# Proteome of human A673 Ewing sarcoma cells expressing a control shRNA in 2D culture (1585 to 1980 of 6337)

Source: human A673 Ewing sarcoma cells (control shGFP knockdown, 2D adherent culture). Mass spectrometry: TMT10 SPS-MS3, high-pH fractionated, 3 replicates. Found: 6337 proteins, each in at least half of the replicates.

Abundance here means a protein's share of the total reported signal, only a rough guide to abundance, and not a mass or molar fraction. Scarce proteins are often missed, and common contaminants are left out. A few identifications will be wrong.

rank	symbol	accession	description	amount (%)
1585	NIP7	Q9Y221	60S ribosome subunit biogenesis protein NIP7 homolog	0.014
1586	PIGT	Q969N2	GPI-anchor transamidase component PIGT	0.014
1587	CHERP	Q8IWX8	Calcium homeostasis endoplasmic reticulum protein	0.014
1588	MRI1	Q9BV20	Methylthioribose-1-phosphate isomerase	0.014
1589	PGM3	O95394	Phosphoacetylglucosamine mutase	0.014
1590	PSMD7	P51665	26S proteasome non-ATPase regulatory subunit 7	0.014
1591	NUDCD3	Q8IVD9	NudC domain-containing protein 3	0.014
1592	EXOC4	Q96A65	Exocyst complex component 4	0.014
1593	FLOT1	O75955	Flotillin-1	0.014
1594	PDCD6	O75340	Programmed cell death protein 6	0.014
1595	HERC2	O95714	E3 ubiquitin-protein ligase HERC2	0.014
1596	SNTB2	Q13425	Beta-2-syntrophin	0.014
1597	SLC25A10	Q9UBX3	Mitochondrial dicarboxylate carrier	0.014
1598	TFAM	Q00059	Transcription factor A, mitochondrial	0.013
1599	SNRPG	P62308	Small nuclear ribonucleoprotein G	0.013
1600	ISG15	P05161	Ubiquitin-like protein ISG15	0.013
1601	DHFR	P00374	Dihydrofolate reductase	0.013
1602	RPL7L1	Q6DKI1	Ribosomal protein uL30-like	0.013
1603	PUS1	Q9Y606	Pseudouridylate synthase 1 homolog	0.013
1604	TFIP11	Q9UBB9	Tuftelin-interacting protein 11	0.013
1605	RP2	O75695	Protein XRP2	0.013
1606	ELOC	Q15369	Elongin-C	0.013
1607	GTPBP1	O00178	GTP-binding protein 1	0.013
1608	TRAPPC3	O43617	Trafficking protein particle complex subunit 3	0.013
1609	POLR1B	Q9H9Y6	DNA-directed RNA polymerase I subunit RPA2	0.013
1610	CSNK1A1	P48729	Casein kinase I isoform alpha	0.013
1611	UTP18	Q9Y5J1	U3 small nucleolar RNA-associated protein 18 homolog	0.013
1612	LGALS3BP	Q08380	Galectin-3-binding protein	0.013
1613	CYC1	P08574	Cytochrome c1, heme protein, mitochondrial	0.013
1614	SKIC8	Q9GZS3	Superkiller complex protein 8	0.013
1615	CTCF	P49711	Transcriptional repressor CTCF	0.013
1616	CDK5RAP3	Q96JB5	CDK5 regulatory subunit-associated protein 3	0.013
1617	CPNE3	O75131	Copine-3	0.013
1618	TMED9	Q9BVK6	Transmembrane emp24 domain-containing protein 9	0.013
1619	AGL	P35573	Glycogen debranching enzyme	0.013
1620	SCAF1	Q9H7N4	Splicing factor, arginine/serine-rich 19	0.013
1621	APEH	P13798	Acylamino-acid-releasing enzyme	0.013
1622	TMEM87A	Q8NBN3	Transmembrane protein 87A	0.013
1623	NUP88	Q99567	Nuclear pore complex protein Nup88	0.013
1624	PGM1	P36871	Phosphoglucomutase-1	0.013
1625	CIRBP	Q14011	Cold-inducible RNA-binding protein	0.013
1626	AK3	Q9UIJ7	GTP:AMP phosphotransferase AK3, mitochondrial	0.013
1627	AKAP17A	Q02040	A-kinase anchor protein 17A	0.013
1628	PRKAA1	Q13131	5'-AMP-activated protein kinase catalytic subunit alpha-1	0.013
1629	GGH	Q92820	Gamma-glutamyl hydrolase	0.013
1630	EIF1AX	P47813	Eukaryotic translation initiation factor 1A, X-chromosomal	0.013
1631	PREPL	Q4J6C6	Prolyl endopeptidase-like	0.013
1632	MRPL19	P49406	Large ribosomal subunit protein bL19m	0.013
1633	CDKAL1	Q5VV42	Threonylcarbamoyladenosine tRNA methylthiotransferase	0.013
1634	TSNAX	Q99598	Translin-associated protein X	0.013
1635	MCCC2	Q9HCC0	Methylcrotonoyl-CoA carboxylase beta chain, mitochondrial	0.013
1636	ECHDC1	Q9NTX5	Ethylmalonyl-CoA decarboxylase	0.013
1637	CDC73	Q6P1J9	Parafibromin	0.013
1638	BOLA2	Q9H3K6	BolA-like protein 2	0.013
1639	UQCRQ	O14949	Cytochrome b-c1 complex subunit 8	0.013
1640	NDUFB5	O43674	NADH dehydrogenase [ubiquinone] 1 beta subcomplex subunit 5, mitochondrial	0.013
1641	RBM17	Q96I25	Splicing factor 45	0.013
1642	CLGN	O14967	Calmegin	0.013
1643	SUMO3	P55854	Small ubiquitin-related modifier 3	0.013
1644	CLASRP	Q8N2M8	CLK4-associating serine/arginine rich protein	0.013
1645	USP48	Q86UV5	Ubiquitin carboxyl-terminal hydrolase 48	0.013
1646	SMARCC1	Q92922	SWI/SNF complex subunit SMARCC1	0.013
1647	NT5C3A	Q9H0P0	Cytosolic 5'-nucleotidase 3A	0.013
1648	BTAF1	O14981	TATA-binding protein-associated factor 172	0.013
1649	ARG2	P78540	Arginase-2, mitochondrial	0.013
1650	TMED5	Q9Y3A6	Transmembrane emp24 domain-containing protein 5	0.013
1651	GTF3C3	Q9Y5Q9	General transcription factor 3C polypeptide 3	0.013
1652	LANCL1	O43813	Glutathione S-transferase LANCL1	0.013
1653	CWF19L1	Q69YN2	CWF19-like protein 1	0.013
1654	RBBP5	Q15291	Retinoblastoma-binding protein 5	0.013
1655	WDR46	O15213	WD repeat-containing protein 46	0.013
1656	GCDH	Q92947	Glutaryl-CoA dehydrogenase, mitochondrial	0.013
1657	CAPNS1	P04632	Calpain small subunit 1	0.013
1658	TRMT1L	Q7Z2T5	tRNA (guanine(27)-N(2))-dimethyltransferase	0.013
1659	DNAJC8	O75937	DnaJ homolog subfamily C member 8	0.013
1660	TIAL1	Q01085	Nucleolysin TIAR	0.013
1661	EEA1	Q15075	Early endosome antigen 1	0.013
1662	SCAMP1	O15126	Secretory carrier-associated membrane protein 1	0.013
1663	PNPLA6	Q8IY17	Patatin-like phospholipase domain-containing protein 6	0.013
1664	DCUN1D1	Q96GG9	DCN1-like protein 1	0.013
1665	CYRIA	Q9H0Q0	CYFIP-related Rac1 interactor A	0.013
1666	JAK1	P23458	Tyrosine-protein kinase JAK1	0.013
1667	RAE1	P78406	mRNA export factor RAE1	0.013
1668	UBE2V2	Q15819	Ubiquitin-conjugating enzyme E2 variant 2	0.013
1669	TIMELESS	Q9UNS1	Protein timeless homolog	0.013
1670	ERP29	P30040	Endoplasmic reticulum resident protein 29	0.013
1671	GNA13	Q14344	Guanine nucleotide-binding protein subunit alpha-13	0.013
1672	ASPH	Q12797	Aspartyl/asparaginyl beta-hydroxylase	0.013
1673	EWSR1	Q01844	RNA-binding protein EWS	0.013
1674	PTGES2	Q9H7Z7	Prostaglandin E synthase 2	0.013
1675	MRPL45	Q9BRJ2	Large ribosomal subunit protein mL45	0.013
1676	POGZ	Q7Z3K3	Pogo transposable element with ZNF domain	0.013
1677	CAPN1	P07384	Calpain-1 catalytic subunit	0.013
1678	MAIP1	Q8WWC4	m-AAA protease-interacting protein 1, mitochondrial	0.013
1679	NDUFA10	O95299	NADH dehydrogenase [ubiquinone] 1 alpha subcomplex subunit 10, mitochondrial	0.013
1680	ACTR10	Q9NZ32	Actin-related protein 10	0.013
1681	DDX41	Q9UJV9	Probable ATP-dependent RNA helicase DDX41	0.013
1682	MRPL12	P52815	Large ribosomal subunit protein bL12m	0.013
1683	COX6C	P09669	Cytochrome c oxidase subunit 6C	0.013
1684	SDHC	Q99643	Succinate dehydrogenase cytochrome b560 subunit, mitochondrial	0.013
1685	RRP1	P56182	Ribosomal RNA processing protein 1 homolog A	0.013
1686	SPTLC1	O15269	Serine palmitoyltransferase 1	0.013
1687	BOD1L1	Q8NFC6	Biorientation of chromosomes in cell division protein 1-like 1	0.013
1688	MAGT1	Q9H0U3	Dolichyl-diphosphooligosaccharide--protein glycosyltransferase subunit MAGT1	0.013
1689	UROD	P06132	Uroporphyrinogen decarboxylase	0.012
1690	PCID2	Q5JVF3	PCI domain-containing protein 2	0.012
1691	DNAJC9	Q8WXX5	DnaJ homolog subfamily C member 9	0.012
1692	ACOX1	Q15067	Peroxisomal acyl-coenzyme A oxidase 1	0.012
1693	PIGK	Q92643	GPI-anchor transamidase	0.012
1694	TNPO2	O14787	Transportin-2	0.012
1695	WDR77	Q9BQA1	Methylosome protein WDR77	0.012
1696	UTRN	P46939	Utrophin	0.012
1697	SLTM	Q9NWH9	SAFB-like transcription modulator	0.012
1698	CMAS	Q8NFW8	N-acylneuraminate cytidylyltransferase	0.012
1699	NAA35	Q5VZE5	N-alpha-acetyltransferase 35, NatC auxiliary subunit	0.012
1700	RPL19	P84098	Large ribosomal subunit protein eL19	0.012
1701	CFAP20	Q9Y6A4	Cilia- and flagella-associated protein 20	0.012
1702	ACBD3	Q9H3P7	Golgi resident protein GCP60	0.012
1703	TMED7	Q9Y3B3	Transmembrane emp24 domain-containing protein 7	0.012
1704	EIF2B2	P49770	Translation initiation factor eIF2B subunit beta	0.012
1705	HSPBP1	Q9NZL4	Hsp70-binding protein 1	0.012
1706	CXADR	P78310	Coxsackievirus and adenovirus receptor	0.012
1707	NAP1L4	Q99733	Nucleosome assembly protein 1-like 4	0.012
1708	SDCBP	O00560	Syntenin-1	0.012
1709	ERH	P84090	Enhancer of rudimentary homolog	0.012
1710	GLYR1	Q49A26	Cytokine-like nuclear factor N-PAC	0.012
1711	NUF2	Q9BZD4	Kinetochore protein Nuf2	0.012
1712	APIP	Q96GX9	Methylthioribulose-1-phosphate dehydratase	0.012
1713	VAT1	Q99536	Synaptic vesicle membrane protein VAT-1 homolog	0.012
1714	SEC24B	O95487	Protein transport protein Sec24B	0.012
1715	GDAP1	Q8TB36	Ganglioside-induced differentiation-associated protein 1	0.012
1716	PELO	Q9BRX2	Protein pelota homolog	0.012
1717	ERAP1	Q9NZ08	Endoplasmic reticulum aminopeptidase 1	0.012
1718	VPS13C	Q709C8	Intermembrane lipid transfer protein VPS13C	0.012
1719	AGO2	Q9UKV8	Protein argonaute-2	0.012
1720	CFL2	Q9Y281	Cofilin-2	0.012
1721	PBK	Q96KB5	Lymphokine-activated killer T-cell-originated protein kinase	0.012
1722	PGRMC1	O00264	Membrane-associated progesterone receptor component 1	0.012
1723	MPI	P34949	Mannose-6-phosphate isomerase	0.012
1724	RTN3	O95197	Reticulon-3	0.012
1725	BRAT1	Q6PJG6	Integrator complex assembly factor BRAT1	0.012
1726	NDUFB11	Q9NX14	NADH dehydrogenase [ubiquinone] 1 beta subcomplex subunit 11, mitochondrial	0.012
1727	TXNL4A	P83876	Thioredoxin-like protein 4A	0.012
1728	AGPAT5	Q9NUQ2	1-acyl-sn-glycerol-3-phosphate acyltransferase epsilon	0.012
1729	PDLIM7	Q9NR12	PDZ and LIM domain protein 7	0.012
1730	ROBO1	Q9Y6N7	Roundabout homolog 1	0.012
1731	SCYL2	Q6P3W7	SCY1-like protein 2	0.012
1732	ATL2	Q8NHH9	Atlastin-2	0.012
1733	TXNDC17	Q9BRA2	Thioredoxin domain-containing protein 17	0.012
1734	BLVRB	P30043	Flavin reductase (NADPH)	0.012
1735	ADAM10	O14672	Disintegrin and metalloproteinase domain-containing protein 10	0.012
1736	DBR1	Q9UK59	Lariat debranching enzyme	0.012
1737	HMGB3	O15347	High mobility group protein B3	0.012
1738	PITHD1	Q9GZP4	PITH domain-containing protein 1	0.012
1739	GAK	O14976	Cyclin-G-associated kinase	0.012
1740	UBA3	Q8TBC4	NEDD8-activating enzyme E1 catalytic subunit	0.012
1741	NUP37	Q8NFH4	Nucleoporin Nup37	0.012
1742	POLR2H	P52434	DNA-directed RNA polymerases I, II, and III subunit RPABC3	0.012
1743	MORC2	Q9Y6X9	ATPase MORC2	0.012
1744	PPIL1	Q9Y3C6	Peptidyl-prolyl cis-trans isomerase-like 1	0.012
1745	EXOSC8	Q96B26	Exosome complex component RRP43	0.012
1746	RANBP3	Q9H6Z4	Ran-binding protein 3	0.012
1747	MAD2L1	Q13257	Mitotic spindle assembly checkpoint protein MAD2A	0.012
1748	BAX	Q07812	Apoptosis regulator BAX	0.012
1749	TELO2	Q9Y4R8	Telomere length regulation protein TEL2 homolog	0.012
1750	ITGA5	P08648	Integrin alpha-5	0.012
1751	RABL6	Q3YEC7	Rab-like protein 6	0.012
1752	SH3GL1	Q99961	Endophilin-A2	0.012
1753	CHD8	Q9HCK8	Chromodomain-helicase-DNA-binding protein 8	0.012
1754	SURF4	O15260	Surfeit locus protein 4	0.012
1755	NDUFA4	O00483	Cytochrome c oxidase subunit NDUFA4	0.012
1756	HIBCH	Q6NVY1	3-hydroxyisobutyryl-CoA hydrolase, mitochondrial	0.012
1757	DPM1	O60762	Dolichol-phosphate mannosyltransferase subunit 1	0.012
1758	TUBGCP2	Q9BSJ2	Gamma-tubulin complex component 2	0.012
1759	MPDU1	O75352	Mannose-P-dolichol utilization defect 1 protein	0.012
1760	TRMT6	Q9UJA5	tRNA (adenine(58)-N(1))-methyltransferase non-catalytic subunit TRM6	0.012
1761	FAM120A	Q9NZB2	Constitutive coactivator of PPAR-gamma-like protein 1	0.012
1762	NIF3L1	Q9GZT8	NIF3-like protein 1	0.012
1763	HMGA1	P17096	High mobility group protein HMG-I/HMG-Y	0.012
1764	MVK	Q03426	Mevalonate kinase	0.012
1765	PFDN2	Q9UHV9	Prefoldin subunit 2	0.012
1766	NIPSNAP1	Q9BPW8	Protein NipSnap homolog 1	0.012
1767	DDB2	Q92466	DNA damage-binding protein 2	0.012
1768	DBI	P07108	Acyl-CoA-binding protein	0.012
1769	PRKAG1	P54619	5'-AMP-activated protein kinase subunit gamma-1	0.012
1770	EIF3J	O75822	Eukaryotic translation initiation factor 3 subunit J	0.012
1771	NOL9	Q5SY16	Polynucleotide 5'-hydroxyl-kinase NOL9	0.012
1772	SPTBN2	O15020	Spectrin beta chain, non-erythrocytic 2	0.012
1773	PSMG1	O95456	Proteasome assembly chaperone 1	0.012
1774	WAPL	Q7Z5K2	Wings apart-like protein homolog	0.012
1775	AKT1	P31749	RAC-alpha serine/threonine-protein kinase	0.012
1776	PEX3	P56589	Peroxisomal biogenesis factor 3	0.012
1777	NAGK	Q9UJ70	N-acetyl-D-glucosamine kinase	0.012
1778	FAM91A1	Q658Y4	Protein FAM91A1	0.011
1779	MYL12B	O14950	Myosin regulatory light chain 12B	0.011
1780	SSR3	Q9UNL2	Translocon-associated protein subunit gamma	0.011
1781	SNX5	Q9Y5X3	Sorting nexin-5	0.011
1782	ARIH1	Q9Y4X5	E3 ubiquitin-protein ligase ARIH1	0.011
1783	FN1	P02751	Fibronectin	0.011
1784	MYEF2	Q9P2K5	Myelin expression factor 2	0.011
1785	CORO1A	P31146	Coronin-1A	0.011
1786	NDC1	Q9BTX1	Nucleoporin NDC1	0.011
1787	BROX	Q5VW32	BRO1 domain-containing protein BROX	0.011
1788	COPZ1	P61923	Coatomer subunit zeta-1	0.011
1789	BCAT2	O15382	Branched-chain-amino-acid aminotransferase, mitochondrial	0.011
1790	LSM12	Q3MHD2	Protein LSM12	0.011
1791	PLA2G4A	P47712	Cytosolic phospholipase A2	0.011
1792	ARRB1	P49407	Beta-arrestin-1	0.011
1793	TIMM23	O14925	Mitochondrial import inner membrane translocase subunit Tim23	0.011
1794	FANCD2	Q9BXW9	Fanconi anemia group D2 protein	0.011
1795	TOMM5	Q8N4H5	Mitochondrial import receptor subunit TOM5 homolog	0.011
1796	MRPS2	Q9Y399	Small ribosomal subunit protein uS2m	0.011
1797	WASHC4	Q2M389	WASH complex subunit 4	0.011
1798	NSD2	O96028	Histone-lysine N-methyltransferase NSD2	0.011
1799	EXT2	Q93063	Exostosin-2	0.011
1800	ATXN2L	Q8WWM7	Ataxin-2-like protein	0.011
1801	METAP1	P53582	Methionine aminopeptidase 1	0.011
1802	PCYOX1	Q9UHG3	Prenylcysteine oxidase 1	0.011
1803	WDR11	Q9BZH6	WD repeat-containing protein 11	0.011
1804	MAPRE2	Q15555	Microtubule-associated protein RP/EB family member 2	0.011
1805	ABCF3	Q9NUQ8	ATP-binding cassette sub-family F member 3	0.011
1806	INF2	Q27J81	Inverted formin-2	0.011
1807	SHMT1	P34896	Serine hydroxymethyltransferase, cytosolic	0.011
1808	ERI3	O43414	ERI1 exoribonuclease 3	0.011
1809	MARCKS	P29966	Myristoylated alanine-rich C-kinase substrate	0.011
1810	ACAA2	P42765	3-ketoacyl-CoA thiolase, mitochondrial	0.011
1811	TTC27	Q6P3X3	Tetratricopeptide repeat protein 27	0.011
1812	SLC7A1	P30825	High affinity cationic amino acid transporter 1	0.011
1813	ETFDH	Q16134	Electron transfer flavoprotein-ubiquinone oxidoreductase, mitochondrial	0.011
1814	CLASP2	O75122	CLIP-associating protein 2	0.011
1815	ZC3HAV1L	Q96H79	Zinc finger CCCH-type antiviral protein 1-like	0.011
1816	EIF4E	P06730	Eukaryotic translation initiation factor 4E	0.011
1817	EBNA1BP2	Q99848	Probable rRNA-processing protein EBP2	0.011
1818	MTX1	Q13505	Metaxin-1	0.011
1819	AP2A2	O94973	AP-2 complex subunit alpha-2	0.011
1820	ALDOC	P09972	Fructose-bisphosphate aldolase C	0.011
1821	USP11	P51784	Ubiquitin carboxyl-terminal hydrolase 11	0.011
1822	ANKHD1	Q8IWZ3	Ankyrin repeat and KH domain-containing protein 1	0.011
1823	YTHDF2	Q9Y5A9	YTH domain-containing family protein 2	0.011
1824	ARFGEF1	Q9Y6D6	Brefeldin A-inhibited guanine nucleotide-exchange protein 1	0.011
1825	MESD	Q14696	LRP chaperone MESD	0.011
1826	NT5C2	P49902	Cytosolic purine 5'-nucleotidase	0.011
1827	LSM2	Q9Y333	U6 snRNA-associated Sm-like protein LSm2	0.011
1828	DYNC2H1	Q8NCM8	Cytoplasmic dynein 2 heavy chain 1	0.011
1829	SAFB2	Q14151	Scaffold attachment factor B2	0.011
1830	GSTM2	P28161	Glutathione S-transferase Mu 2	0.011
1831	PRRC2C	Q9Y520	Protein PRRC2C	0.011
1832	LTN1	O94822	E3 ubiquitin-protein ligase listerin	0.011
1833	LIPA	P38571	Lysosomal acid lipase/cholesteryl ester hydrolase	0.011
1834	PSPC1	Q8WXF1	Paraspeckle component 1	0.011
1835	CRK	P46108	Adapter molecule crk	0.011
1836	INTS1	Q8N201	Integrator complex subunit 1	0.011
1837	HSDL1	Q3SXM5	Inactive hydroxysteroid dehydrogenase-like protein 1	0.011
1838	VAC14	Q08AM6	Protein VAC14 homolog	0.011
1839	MBOAT7	Q96N66	Membrane-bound acylglycerophosphatidylinositol O-acyltransferase MBOAT7	0.011
1840	PDXK	O00764	Pyridoxal kinase	0.011
1841	DCTN4	Q9UJW0	Dynactin subunit 4	0.011
1842	SENP3	Q9H4L4	Sentrin-specific protease 3	0.011
1843	TRMT10C	Q7L0Y3	tRNA methyltransferase 10 homolog C	0.011
1844	UBR7	Q8N806	Putative E3 ubiquitin-protein ligase UBR7	0.011
1845	TMEM126A	Q9H061	Transmembrane protein 126A	0.011
1846	SLIRP	Q9GZT3	SRA stem-loop-interacting RNA-binding protein, mitochondrial	0.011
1847	PPP2R5E	Q16537	Serine/threonine-protein phosphatase 2A 56 kDa regulatory subunit epsilon isoform	0.011
1848	GNAQ	P50148	Guanine nucleotide-binding protein G(q) subunit alpha	0.011
1849	CDK5	Q00535	Cyclin-dependent kinase 5	0.011
1850	INTS13	Q9NVM9	Integrator complex subunit 13	0.011
1851	RPA3	P35244	Replication protein A 14 kDa subunit	0.011
1852	HDHD5	Q9BXW7	Haloacid dehalogenase-like hydrolase domain-containing 5	0.011
1853	CTH	P32929	Cystathionine gamma-lyase	0.011
1854	MAP2K3	P46734	Dual specificity mitogen-activated protein kinase kinase 3	0.011
1855	AIMP1	Q12904	Aminoacyl tRNA synthase complex-interacting multifunctional protein 1	0.011
1856	SGTA	O43765	Small glutamine-rich tetratricopeptide repeat-containing protein alpha	0.011
1857	ANP32E	Q9BTT0	Acidic leucine-rich nuclear phosphoprotein 32 family member E	0.011
1858	MRPL1	Q9BYD6	Large ribosomal subunit protein uL1m	0.011
1859	PRORP	O15091	Mitochondrial ribonuclease P catalytic subunit	0.011
1860	RUSF1	Q96GQ5	RUS family member 1	0.011
1861	LIMA1	Q9UHB6	LIM domain and actin-binding protein 1	0.011
1862	MRPL3	P09001	Large ribosomal subunit protein uL3m	0.011
1863	SUPV3L1	Q8IYB8	ATP-dependent RNA helicase SUPV3L1, mitochondrial	0.011
1864	SRSF9	Q13242	Serine/arginine-rich splicing factor 9	0.011
1865	DNMT3A	Q9Y6K1	DNA (cytosine-5)-methyltransferase 3A	0.011
1866	FOCAD	Q5VW36	Focadhesin	0.011
1867	SLC4A7	Q9Y6M7	Sodium bicarbonate cotransporter 3	0.011
1868	ATAD3B	Q5T9A4	ATPase family AAA domain-containing protein 3B	0.011
1869	NDUFA13	Q9P0J0	NADH dehydrogenase [ubiquinone] 1 alpha subcomplex subunit 13	0.011
1870	TFB2M	Q9H5Q4	Dimethyladenosine transferase 2, mitochondrial	0.011
1871	STAG1	Q8WVM7	Cohesin subunit SA-1	0.011
1872	CERS2	Q96G23	Ceramide synthase 2	0.011
1873	STEAP1	Q9UHE8	STEAP1 protein	0.011
1874	PYCR1	P32322	Pyrroline-5-carboxylate reductase 1, mitochondrial	0.011
1875	RABGGTA	Q92696	Geranylgeranyl transferase type-2 subunit alpha	0.011
1876	STX7	O15400	Syntaxin-7	0.011
1877	CSTF1	Q05048	Cleavage stimulation factor subunit 1	0.011
1878	SART1	O43290	U4/U6.U5 tri-snRNP-associated protein 1	0.011
1879	GSK3A	P49840	Glycogen synthase kinase-3 alpha	0.011
1880	SF3A2	Q15428	Splicing factor 3A subunit 2	0.01
1881	CHCHD3	Q9NX63	MICOS complex subunit MIC19	0.01
1882	SARNP	P82979	SAP domain-containing ribonucleoprotein	0.01
1883	COX5A	P20674	Cytochrome c oxidase subunit 5A, mitochondrial	0.01
1884	IMPDH1	P20839	Inosine-5'-monophosphate dehydrogenase 1	0.01
1885	DDT	P30046	D-dopachrome decarboxylase	0.01
1886	KAT7	O95251	Histone acetyltransferase KAT7	0.01
1887	CAPZA2	P47755	F-actin-capping protein subunit alpha-2	0.01
1888	DARS2	Q6PI48	Aspartate--tRNA ligase, mitochondrial	0.01
1889	PRPS2	P11908	Ribose-phosphate pyrophosphokinase 2	0.01
1890	ARHGAP35	Q9NRY4	Rho GTPase-activating protein 35	0.01
1891	XXYLT1	Q8NBI6	Xyloside xylosyltransferase 1	0.01
1892	RMDN3	Q96TC7	Regulator of microtubule dynamics protein 3	0.01
1893	RPL35	P42766	Large ribosomal subunit protein uL29	0.01
1894	MYO10	Q9HD67	Unconventional myosin-X	0.01
1895	SNW1	Q13573	SNW domain-containing protein 1	0.01
1896	CACTIN	Q8WUQ7	Splicing factor Cactin	0.01
1897	KDM5C	P41229	Lysine-specific demethylase 5C	0.01
1898	PTK2	Q05397	Focal adhesion kinase 1	0.01
1899	ANXA11	P50995	Annexin A11	0.01
1900	MPST	P25325	3-mercaptopyruvate sulfurtransferase	0.01
1901	MUL1	Q969V5	Mitochondrial ubiquitin ligase activator of NFKB 1	0.01
1902	EMC3	Q9P0I2	ER membrane protein complex subunit 3	0.01
1903	LRPAP1	P30533	Alpha-2-macroglobulin receptor-associated protein	0.01
1904	PTPRA	P18433	Receptor-type tyrosine-protein phosphatase alpha	0.01
1905	PUS7	Q96PZ0	Pseudouridylate synthase 7 homolog	0.01
1906	HMGN2	P05204	Non-histone chromosomal protein HMG-17	0.01
1907	PRPF3	O43395	U4/U6 small nuclear ribonucleoprotein Prp3	0.01
1908	DCTN3	O75935	Dynactin subunit 3	0.01
1909	DNAJB1	P25685	DnaJ homolog subfamily B member 1	0.01
1910	ASCC3	Q8N3C0	Activating signal cointegrator 1 complex subunit 3	0.01
1911	NUP153	P49790	Nuclear pore complex protein Nup153	0.01
1912	NPC1	O15118	NPC intracellular cholesterol transporter 1	0.01
1913	RTCA	O00442	RNA 3'-terminal phosphate cyclase	0.01
1914	CASK	O14936	Peripheral plasma membrane protein CASK	0.01
1915	LCLAT1	Q6UWP7	Lysocardiolipin acyltransferase 1	0.01
1916	PLOD2	O00469	Procollagen-lysine,2-oxoglutarate 5-dioxygenase 2	0.01
1917	PGLS	O95336	6-phosphogluconolactonase	0.01
1918	QTRT1	Q9BXR0	Queuine tRNA-ribosyltransferase catalytic subunit 1	0.01
1919	RPL36	Q9Y3U8	Large ribosomal subunit protein eL36	0.01
1920	DDI2	Q5TDH0	Protein DDI1 homolog 2	0.01
1921	THUMPD3	Q9BV44	tRNA (guanine(6)-N(2))-methyltransferase THUMP3	0.01
1922	URB2	Q14146	Unhealthy ribosome biogenesis protein 2 homolog	0.01
1923	PIP4K2C	Q8TBX8	Phosphatidylinositol 5-phosphate 4-kinase type-2 gamma	0.01
1924	PCYT2	Q99447	Ethanolamine-phosphate cytidylyltransferase	0.01
1925	PFDN6	O15212	Prefoldin subunit 6	0.01
1926	TBL2	Q9Y4P3	Transducin beta-like protein 2	0.01
1927	RCL1	Q9Y2P8	RNA 3'-terminal phosphate cyclase-like protein	0.01
1928	RIOK1	Q9BRS2	Serine/threonine-protein kinase RIO1	0.01
1929	POLR1E	Q9GZS1	DNA-directed RNA polymerase I subunit RPA49	0.01
1930	RFC1	P35251	Replication factor C subunit 1	0.01
1931	NOP9	Q86U38	Nucleolar protein 9	0.01
1932	POLR3B	Q9NW08	DNA-directed RNA polymerase III subunit RPC2	0.01
1933	CDC16	Q13042	Cell division cycle protein 16 homolog	0.01
1934	MRPS30	Q9NP92	Large ribosomal subunit protein mL65	0.01
1935	GTF3C5	Q9Y5Q8	General transcription factor 3C polypeptide 5	0.01
1936	ACP2	P11117	Lysosomal acid phosphatase	0.01
1937	EIF4A2	Q14240	Eukaryotic initiation factor 4A-II	0.01
1938	CNOT3	O75175	CCR4-NOT transcription complex subunit 3	0.01
1939	SLC44A2	Q8IWA5	Choline transporter-like protein 2	0.01
1940	ALYREF	Q86V81	THO complex subunit 4	0.01
1941	EIF2B4	Q9UI10	Translation initiation factor eIF2B subunit delta	0.01
1942	TEX264	Q9Y6I9	Testis-expressed protein 264	0.01
1943	HERC4	Q5GLZ8	Probable E3 ubiquitin-protein ligase HERC4	0.01
1944	AAAS	Q9NRG9	Aladin	0.01
1945	MYG1	Q9HB07	MYG1 exonuclease	0.01
1946	ALDH2	P05091	Aldehyde dehydrogenase, mitochondrial	0.01
1947	HGS	O14964	Hepatocyte growth factor-regulated tyrosine kinase substrate	0.01
1948	NIBAN2	Q96TA1	Protein Niban 2	0.01
1949	UBE4B	O95155	Ubiquitin conjugation factor E4 B	0.0099
1950	SUN2	Q9UH99	SUN domain-containing protein 2	0.0099
1951	SOD2	P04179	Superoxide dismutase [Mn], mitochondrial	0.0099
1952	MTHFD2	P13995	Bifunctional methylenetetrahydrofolate dehydrogenase/cyclohydrolase, mitochondrial	0.0099
1953	DDX52	Q9Y2R4	Probable ATP-dependent RNA helicase DDX52	0.0099
1954	WLS	Q5T9L3	Protein wntless homolog	0.0099
1955	GTF2B	Q00403	Transcription initiation factor IIB	0.0099
1956	UBE4A	Q14139	Ubiquitin conjugation factor E4 A	0.0099
1957	ATP2C1	P98194	Calcium-transporting ATPase type 2C member 1	0.0099
1958	EXOC7	Q9UPT5	Exocyst complex component 7	0.0099
1959	NDUFC2	O95298	NADH dehydrogenase [ubiquinone] 1 subunit C2	0.0099
1960	ATG4B	Q9Y4P1	Cysteine protease ATG4B	0.0099
1961	ZFYVE16	Q7Z3T8	Zinc finger FYVE domain-containing protein 16	0.0099
1962	KIF23	Q02241	Kinesin-like protein KIF23	0.0099
1963	MICOS13	Q5XKP0	MICOS complex subunit MIC13	0.0098
1964	HNRNPH2	P55795	Heterogeneous nuclear ribonucleoprotein H2	0.0098
1965	PLXDC2	Q6UX71	Plexin domain-containing protein 2	0.0098
1966	MRPL44	Q9H9J2	Large ribosomal subunit protein mL44	0.0098
1967	BCS1L	Q9Y276	Mitochondrial chaperone BCS1	0.0098
1968	BANF1	O75531	Barrier-to-autointegration factor	0.0098
1969	MOB4	Q9Y3A3	MOB-like protein phocein	0.0098
1970	SEC11C	Q9BY50	Signal peptidase complex catalytic subunit SEC11C	0.0098
1971	DNAJB6	O75190	DnaJ homolog subfamily B member 6	0.0098
1972	TRIP6	Q15654	Thyroid receptor-interacting protein 6	0.0098
1973	SLC35B2	Q8TB61	Adenosine 3'-phospho 5'-phosphosulfate transporter 1	0.0098
1974	RSF1	Q96T23	Remodeling and spacing factor 1	0.0098
1975	ADD3	Q9UEY8	Gamma-adducin	0.0098
1976	TOMM22	Q9NS69	Mitochondrial import receptor subunit TOM22 homolog	0.0098
1977	TMTC3	Q6ZXV5	Protein O-mannosyl-transferase TMTC3	0.0098
1978	RBM12	Q9NTZ6	RNA-binding protein 12	0.0098
1979	SLC39A10	Q9ULF5	Zinc transporter ZIP10	0.0098
1980	ASF1A	Q9Y294	Histone chaperone ASF1A	0.0098